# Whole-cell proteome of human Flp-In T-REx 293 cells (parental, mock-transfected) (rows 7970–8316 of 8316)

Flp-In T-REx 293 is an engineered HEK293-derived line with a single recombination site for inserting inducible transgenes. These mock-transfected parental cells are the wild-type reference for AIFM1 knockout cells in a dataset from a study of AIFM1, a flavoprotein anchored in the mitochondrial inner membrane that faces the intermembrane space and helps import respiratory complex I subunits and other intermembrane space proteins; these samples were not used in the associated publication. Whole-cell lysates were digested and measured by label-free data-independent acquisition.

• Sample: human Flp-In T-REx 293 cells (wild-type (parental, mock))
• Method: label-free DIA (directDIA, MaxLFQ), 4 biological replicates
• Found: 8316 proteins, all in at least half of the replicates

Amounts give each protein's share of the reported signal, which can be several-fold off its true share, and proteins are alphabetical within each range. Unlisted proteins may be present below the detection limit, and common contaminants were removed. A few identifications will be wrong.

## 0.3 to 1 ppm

• ABCA12
• ABCA2
• ABCA5
• ACACB
• ADAM23
• ADGRA3
• ADGRL3
• AKAP7
• ALDH1A3
• ALPK1
• ANKIB1
• ANKRD13D
• ARAP2
• ARF5
• ARHGAP33
• ARL5B/ARL5A
• ASL
• ATP10D
• ATP6V1C2
• ATP6V1G2
• B4GALNT1
• BBS10
• BCAR3
• BMP1
• BRMS1L
• BRSK1
• C3orf33
• CACNA1A
• CADPS
• CAMTA1
• CAMTA2
• CBY1
• CCDC142
• CCDC85B
• CDH7
• CEP70
• CILK1
• CLSTN3
• COQ3
• CPEB1
• CRYL1
• CUL9
• DALRD3
• DECR1
• DGCR6L
• DHTKD1
• DOCK3
• DYRK3
• DZIP1L
• E2F2
• EAF2
• EFCAB11
• ERCC6L2
• ERG28
• EURL
• EXO5
• FADS3
• FAM111A
• FAM184A
• FBF1
• FBXL17
• FBXO10
• FCHSD1
• FERMT3
• FGF13
• FZD8
• GALNT18
• GLI2
• GLI4
• GLRB
• GOLPH3
• GPN2
• GPSM2
• GRAMD1C
• GSTA4
• GYG1
• HACD4
• HARBI1
• HDAC8
• IFIH1
• IFT70B
• IFT80
• INTU
• IRAK2
• JAK2
• KCNB2
• KDM4C
• KIAA0513
• KIT
• KLF16
• KLHL23
• L3MBTL4
• LMBR1L
• LOXL2
• LRRK2
• LTBP3
• LYST
• MAP3K15
• MAPK11
• MCOLN2
• MCTP1
• MED18
• MICA
• MID2
• MKNK2
• MNS1
• MTCL3
• N4BP3
• NAA80
• NAV2
• NCKAP1L
• NPRL2
• ODF2L
• P4HTM
• PACS2
• PADI2
• PANX1
• PARP8
• PCDHGC3
• PCSK7
• PDE9A
• PDZRN3
• PGBD3
• PGM5
• PHF1
• PKP3
• PLD2
• PLEKHG4B
• PLK4
• PPFIBP2
• PPP1R37
• PREX1
• PRKCZ
• PROX1
• PRR5
• PTPN4
• PTPRZ1
• PUS10
• QRICH1
• RAD52
• RADIL
• RASA4B/RASA4
• RBMXL1
• RCOR2
• RGL2
• RHPN2
• RIMBP3C/RIMBP3B/RIMBP3
• RND2
• RRAGC
• S100A8
• SAMD9
• SEMA3A
• SERF2
• SERPINB8
• SETD4
• SETDB2
• SHROOM1
• SIDT2
• SLC25A35
• SLC2A12
• SLC66A2
• SPATA7
• SPIN3
• SSH1
• ST6GAL1
• STS
• STX1A
• SYDE2
• SYNDIG1
• SYNM
• SYTL4
• TAB3
• TBC1D30
• TBC1D32
• TGFB1
• THAP3
• TM7SF2
• TMEFF1
• TMEM106C
• TMEM229A
• TNFRSF10B
• TRAK2
• TRANK1
• TRIM23
• TRIM68
• TRMT12
• TTBK2
• TTL
• TUBD1
• TULP4
• USP45
• USP49
• WDR45B
• YDJC
• ZC3H12C
• ZDHHC7
• ZFP90
• ZFY/ZFX
• ZGRF1
• ZNF112
• ZNF12
• ZNF160
• ZNF175
• ZNF184
• ZNF211
• ZNF283
• ZNF284
• ZNF331
• ZNF354B
• ZNF391
• ZNF397
• ZNF417
• ZNF423
• ZNF470
• ZNF527
• ZNF546
• ZNF561
• ZNF565
• ZNF571
• ZNF585B
• ZNF607
• ZNF627
• ZNF667
• ZNF74
• ZNF780B
• ZNF783
• ZXDB
• ZYG11A

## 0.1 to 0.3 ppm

• AFF2
• ARHGAP23
• ARHGEF4
• ASB1
• B3GNT5
• BAIAP3
• BMPR1B
• C12orf60
• CCDC106
• CCDC7
• CCNI
• CDKN1B
• CP
• CREBZF
• CSAD
• DNAAF9
• DNAH11
• DNAH17
• FA2H
• FBXL8
• FGFR4
• FIGN
• FKTN
• GAB2
• GABBR2
• GDF11
• GRIK3
• INPP5J
• IRF8
• ITGA9
• ITPKC
• KLHDC3
• L1CAM
• LMF1
• LRP1B
• LRRC28
• LZTS3
• MDM2
• MDM4
• MLF1
• MSX2
• NHEJ1
• NPNT
• OTULINL
• PABIR1
• PCDH19
• PDGFRL
• PITPNC1
• PPIF
• PRDM4
• PSTK
• PURA
• RENBP
• RIMS2
• RIN3
• RNF145
• RYR2
• SDCBP2
• SLC25A37
• SLC25A51
• SLC35B1
• SLC41A2
• SNCAIP
• SOAT1
• SOS2
• STOX1
• SVEP1
• SWT1
• TAGLN
• THRB
• TIAM2
• TMC7
• TMED1
• TRIM37
• TTC39B
• WDR90
• WIPF3
• ZKSCAN2
• ZNF17
• ZNF282
• ZNF33A
• ZNF37A
• ZNF562
• ZNF649
• ZNF658
• ZNF670
• ZNF680
• ZNF700
• ZNF749
• ZNF841
• ZSCAN22

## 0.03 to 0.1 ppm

• ABHD14B
• ARRDC4
• CDIN1
• CST6
• CTDSP1
• DCTN6
• DISP2
• HINFP
• LRP11
• LTBP1
• MAP2K3
• MRPS34
• NAA11
• NECTIN3
• PTCH1
• STK36
• SYN2
• ZNF185
• ZNF530
• ZNF708

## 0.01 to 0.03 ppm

• FLI1

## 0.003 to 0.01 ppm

• CDH23
• ZNF251
• ZNF595

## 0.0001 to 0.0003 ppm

• AP4S1
• ARHGAP31
• SPPL2A
• WBP2